# nadE NH(3)-dependent NAD(+) synthetase in Enterococcus faecalis

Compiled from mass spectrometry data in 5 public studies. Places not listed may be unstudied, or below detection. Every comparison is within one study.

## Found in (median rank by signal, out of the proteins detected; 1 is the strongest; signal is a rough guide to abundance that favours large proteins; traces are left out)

cultured cells: no. 360 of 1700 (3 studies, 240 to 400)
biofilm (Proteus mirabilis with Enterococcus faecalis): no. 680 of 5000 (1 study)
biofilm (Proteus mirabilis with Escherichia coli with Enterococcus faecalis): no. 790 of 5700 (1 study)

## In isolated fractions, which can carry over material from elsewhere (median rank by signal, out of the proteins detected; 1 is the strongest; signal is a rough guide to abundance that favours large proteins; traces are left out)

cultured cells, soluble fraction: no. 320 of 1500 (1 study)

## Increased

Enterococcus faecalis OG1RF cultures in BHI broth; 6 h vs 1 h after dilution into fresh BHI: 1.4-fold (n=3)